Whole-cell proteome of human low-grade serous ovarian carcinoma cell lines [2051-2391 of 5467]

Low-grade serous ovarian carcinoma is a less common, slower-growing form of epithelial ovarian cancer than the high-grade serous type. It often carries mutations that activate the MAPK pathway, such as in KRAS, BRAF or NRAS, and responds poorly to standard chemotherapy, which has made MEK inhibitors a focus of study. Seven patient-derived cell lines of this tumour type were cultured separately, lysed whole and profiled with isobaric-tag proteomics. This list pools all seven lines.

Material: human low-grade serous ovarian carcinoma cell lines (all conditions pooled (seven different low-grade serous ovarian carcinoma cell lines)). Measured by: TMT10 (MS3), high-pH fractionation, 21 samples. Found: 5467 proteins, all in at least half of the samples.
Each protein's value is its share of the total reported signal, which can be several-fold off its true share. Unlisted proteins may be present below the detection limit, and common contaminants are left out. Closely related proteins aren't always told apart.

gene_name,accession,share (ppm)
DOCK7,Q96N67,57
PMVK,Q15126,57
LRRC20,Q8TCA0,57
MRPL27,Q9P0M9,57
NOP14,P78316,57
MEPCE,Q7L2J0,57
ZC3H4,Q9UPT8,57
PLOD3,O60568,57
PGAM5,Q96HS1,56
NCAPH,Q15003,56
ZCCHC8,Q6NZY4,56
HMBS,P08397,56
CPVL,Q9H3G5,56
PTGES2,Q9H7Z7,56
ZNF629,Q9UEG4,56
NHP2,Q9NX24,56
CTSL,P07711,56
PLCB3,Q01970,55
MRPS33,Q9Y291,55
RIDA,P52758,55
TMED9,Q9BVK6,55
RPF2,Q9H7B2,55
PIP4K2C,Q8TBX8,55
DDB2,Q92466,55
LDLR,P01130,55
ACSL1,P33121,55
NDUFB3,O43676,55
TMX2,Q9Y320,55
PTTG1IP,P53801,55
MRPL43,Q8N983,55
MFGE8,Q08431,54
TSR1,Q2NL82,54
PPM1B,O75688,54
HCCS,P53701,54
NXF1,Q9UBU9,54
SMAP,O00193,54
MAGED2,Q9UNF1,54
PXDN,Q92626,54
GNAS,Q5JWF2,54
GIGYF2,Q6Y7W6,54
NECAP2,Q9NVZ3,54
DFFA,O00273,54
MRPL28,Q13084,54
CAVIN2,O95810,54
MOV10,Q9HCE1,53
PELP1,Q8IZL8,53
NT5DC1,Q5TFE4,53
PSMB10,P40306,53
RELA,Q04206,53
RRM2B,Q7LG56,53
CLIP2,Q9UDT6,53
EIF3M,Q7L2H7,53
MYLK,Q15746,53
YME1L1,Q96TA2,53
NLN,Q9BYT8,53
RRP9,O43818,53
XDH,P47989,53
LARP4,Q71RC2,53
RDH11,Q8TC12,53
COA7,Q96BR5,53
C11orf68,Q9H3H3,53
HKDC1,Q2TB90,53
COA3,Q9Y2R0,53
NCALD,P61601,53
DOCK9,Q9BZ29,52
AKAP8,O43823,52
RHPN2,Q8IUC4,52
STK3,Q13188,52
TRNT1,Q96Q11,52
ZC3H18,Q86VM9,52
PKN2,Q16513,52
ARMC10,Q8N2F6,52
ATP6V0A1,Q93050,52
NUP155,O75694,52
BPNT2,Q9NX62,52
MT-CO2,P00403,52
ADD1,P35611,52
DIABLO,Q9NR28,52
TRIR,Q9BQ61,52
SCAMP1,O15126,52
LIG1,P18858,51
CEP170,Q5SW79,51
PTMS,P20962,51
GMDS,O60547,51
ARSB,P15848,51
CCN1,O00622,51
CCDC93,Q567U6,51
HTATSF1,O43719,51
MRPL33,O75394,51
RBMS1,P29558,51
ATP6V1G1,O75348,51
PSMB5,P28074,51
AGO2,Q9UKV8,51
DNPH1,O43598,51
PTPN1,P18031,51
GNA11,P29992,51
DNAJC3,Q13217,51
ISG15,P05161,51
HOMER3,Q9NSC5,51
ZNF622,Q969S3,51
SYAP1,Q96A49,51
MRPL39,Q9NYK5,51
RBBP7,Q16576,50
TUBG1,P23258,50
MAP2K2,P36507,50
SCO1,O75880,50
SPAG9,O60271,50
AGFG1,P52594,50
GLUL,P15104,50
MRPS6,P82932,50
DGLUCY,Q7Z3D6,50
NAE1,Q13564,50
MARCKSL1,P49006,50
TGFB1I1,O43294,50
SLPI,P03973,50
STX5,Q13190,50
PTBP3,O95758,50
MT1E,P04732,50
RAP1GDS1,P52306,50
H1-1,Q02539,50
NUDCD3,Q8IVD9,50
F3,P13726,49
ASMTL,O95671,49
APLP2,Q06481,49
DIDO1,Q9BTC0,49
TPP1,O14773,49
GMPPA,Q96IJ6,49
C6orf132,Q5T0Z8,49
YY1,P25490,49
TACO1,Q9BSH4,49
GCLM,P48507,49
TM9SF2,Q99805,49
NUP88,Q99567,49
ZMYND8,Q9ULU4,49
CCDC86,Q9H6F5,49
HNRNPH2,P55795,49
CAMK2D,Q13557,49
ADSL,P30566,49
ZC2HC1A,Q96GY0,49
BUD31,P41223,49
THEM6,Q8WUY1,49
NDUFS7,O75251,48
MALT1,Q9UDY8,48
FHL1,Q13642,48
PPP1R9B,Q96SB3,48
ACADS,P16219,48
TRUB1,Q8WWH5,48
MRPL4,Q9BYD3,48
OAS3,Q9Y6K5,48
SPECC1,Q5M775,48
ACP2,P11117,48
EDC3,Q96F86,48
STRN3,Q13033,48
IWS1,Q96ST2,48
SRSF4,Q08170,48
GULP1,Q9UBP9,48
PGGT1B,P53609,48
WASH2P,Q6VEQ5,48
AAMDC,Q9H7C9,48
BCL10,O95999,48
RPAP3,Q9H6T3,48
CASP8,Q14790,48
RBM19,Q9Y4C8,48
ARSA,P15289,47
DLGAP4,Q9Y2H0,47
MRPL55,Q7Z7F7,47
ANKLE2,Q86XL3,47
EXOSC1,Q9Y3B2,47
COPS6,Q7L5N1,47
TRIM4,Q9C037,47
TAP2,Q03519,47
PUDP,Q08623,47
TBCD,Q9BTW9,47
NEK7,Q8TDX7,47
RPE,Q96AT9,47
RRP1,P56182,47
DPP4,P27487,47
SP100,P23497,47
RPA3,P35244,47
KIF13B,Q9NQT8,47
ABCF3,Q9NUQ8,47
FAM83H,Q6ZRV2,47
WDR36,Q8NI36,47
PDCD10,Q9BUL8,47
GPKOW,Q92917,46
ENSA,O43768,46
MAPK3,P27361,46
SLC12A2,P55011,46
CHCHD2,Q9Y6H1,46
ARF1,P84077,46
FYCO1,Q9BQS8,46
FAF2,Q96CS3,46
SPINT2,O43291,46
WDR74,Q6RFH5,46
PTPA,Q15257,46
PDS5B,Q9NTI5,46
SUN1,O94901,46
PCM1,Q15154,46
RBM26,Q5T8P6,46
MECP2,P51608,46
TIMM50,Q3ZCQ8,46
PRPSAP2,O60256,46
CSTF2,P33240,45
DNTTIP2,Q5QJE6,45
EIF1B,O60739,45
MAVS,Q7Z434,45
EMG1,Q92979,45
PUM1,Q14671,45
NOL3,O60936,45
ARG1,P05089,45
SCYL1,Q96KG9,45
IL1RN,P18510,45
ACTBL2,Q562R1,45
TMEM214,Q6NUQ4,45
RHEB,Q15382,45
IFIT5,Q13325,45
EFL1,Q7Z2Z2,45
NCK1,P16333,45
ATP2C1,P98194,45
LGMN,Q99538,45
TLN2,Q9Y4G6,45
HK2,P52789,45
MET,P08581,45
SNRPA,P09012,45
IPO7,O95373,45
FAH,P16930,44
IAH1,Q2TAA2,44
NIT1,Q86X76,44
MYG1,Q9HB07,44
PAXX,Q9BUH6,44
MRPL58,Q14197,44
FTO,Q9C0B1,44
PRXL2A,Q9BRX8,44
SRXN1,Q9BYN0,44
VPS4A,Q9UN37,44
GDA,Q9Y2T3,44
GOPC,Q9HD26,44
MECR,Q9BV79,44
SLC16A3,O15427,44
BPTF,Q12830,44
ADI1,Q9BV57,44
MRPL41,Q8IXM3,44
TANC1,Q9C0D5,44
MTX2,O75431,44
SH3BP4,Q9P0V3,44
PWP1,Q13610,44
JPT1,Q9UK76,43
AP2A2,O94973,43
USP15,Q9Y4E8,43
CARM1,Q86X55,43
LARP4B,Q92615,43
GRWD1,Q9BQ67,43
POLR1A,O95602,43
BDH2,Q9BUT1,43
HTRA2,O43464,43
TSN,Q15631,43
FAT1,Q14517,43
ANKHD1,Q8IWZ3,43
MAGT1,Q9H0U3,43
SEC63,Q9UGP8,43
PM20D2,Q8IYS1,43
HSPA2,P54652,43
ITSN2,Q9NZM3,43
PPIL1,Q9Y3C6,43
NUBP2,Q9Y5Y2,43
PRKACA,P17612,43
SUN2,Q9UH99,43
GNL1,P36915,43
NENF,Q9UMX5,43
POLD1,P28340,43
ABCC1,P33527,43
QRICH1,Q2TAL8,43
MCU,Q8NE86,43
PLRG1,O43660,43
RBM22,Q9NW64,43
AKR1C3,P42330,43
GSTM1,P09488,43
TSG101,Q99816,43
TTN,Q8WZ42,43
UTP18,Q9Y5J1,43
SH2D4A,Q9H788,42
PSMB2,P49721,42
RP2,O75695,42
RRP15,Q9Y3B9,42
NT5C3A,Q9H0P0,42
TPX2,Q9ULW0,42
PSTPIP2,Q9H939,42
MTIF2,P46199,42
PNO1,Q9NRX1,42
NUB1,Q9Y5A7,42
CLASP1,Q7Z460,42
TOMM5,Q8N4H5,42
GTPBP10,A4D1E9,42
PBRM1,Q86U86,42
RCOR1,Q9UKL0,42
PRKAB1,Q9Y478,42
LAMB1,P07942,42
MRPL13,Q9BYD1,42
FGF2,P09038,42
TUBB4A,P04350,42
GABARAP,O95166,42
NAGA,P17050,42
BZW2,Q9Y6E2,42
ARF4,P18085,42
PLAA,Q9Y263,42
RAB35,Q15286,42
POLR2E,P19388,42
ARGLU1,Q9NWB6,41
LPCAT1,Q8NF37,41
CTSS,P25774,41
SAR1B,Q9Y6B6,41
GNB2,P62879,41
DDX56,Q9NY93,41
ERBIN,Q96RT1,41
PREP,P48147,41
FKBP15,Q5T1M5,41
SIN3A,Q96ST3,41
SUPV3L1,Q8IYB8,41
FUCA2,Q9BTY2,41
LUZP1,Q86V48,41
CLUH,O75153,41
VEZF1,Q14119,41
MT1F,P04733,41
CD74,P04233,41
ITCH,Q96J02,41
CBR4,Q8N4T8,41
PPP1R18,Q6NYC8,41
GBF1,Q92538,41
MBOAT7,Q96N66,41
LRRC40,Q9H9A6,40
VPS13C,Q709C8,40
EPS15,P42566,40
SAMM50,Q9Y512,40
SMN1,Q16637,40
PABPN1,Q86U42,40
MYCBP,Q99417,40
GSTZ1,O43708,40
NCOR2,Q9Y618,40
ROCK1,Q13464,40
TP53BP1,Q12888,40
BCCIP,Q9P287,40